== Phosphatidylinositol species in lipid droplets from the bovine corpus luteum ==

The corpus luteum is a transient ovarian gland whose steroidogenic cells hold many lipid droplets. Droplets were floated from homogenized cow luteal tissue on a sucrose gradient, and phosphatidylinositols in their lipid extracts were measured by negative-mode targeted LC-MS/MS.

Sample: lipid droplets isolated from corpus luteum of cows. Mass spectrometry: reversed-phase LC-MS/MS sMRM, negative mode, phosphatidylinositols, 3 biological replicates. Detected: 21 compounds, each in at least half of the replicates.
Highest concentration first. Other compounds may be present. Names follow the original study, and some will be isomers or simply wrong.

1. PI 38:4
2. PI 40:5
3. PI 38:5
4. PI 38:3
5. PI 40:6
6. PI 36:2
7. PI 40:4
8. PI 36:4
9. PI 34:1
10. PI 36:3
11. PI 38:6
12. LPI 18:0	seen in 2 of 3
13. PI 34:2
14. PI 38:2
15. PI 40:7
16. LPI 20:4	seen in 2 of 3
17. PI 30:1	seen in 2 of 3
18. PI 34:0
19. LPI 18:1	seen in 2 of 3
20. PI 40:3
21. PI 36:0	seen in 2 of 3

PI 38:4, the stearoyl-arachidonoyl form that predominates in mammalian inositol lipids, clearly leads, followed by PI 40:5 and 38:5. Lysophosphatidylinositols are minor.